LOC724816 Carboxypeptidase D, Apis mellifera

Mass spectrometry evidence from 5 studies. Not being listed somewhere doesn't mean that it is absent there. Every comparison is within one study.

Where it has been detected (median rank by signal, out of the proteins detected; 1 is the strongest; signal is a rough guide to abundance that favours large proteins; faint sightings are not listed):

  venom; no. 31 of 75 (3 studies, 28 to 35)
  whole body; no. 1100 of 1700 (1 study)
  sperm; no. 1600 of 3400 (1 study)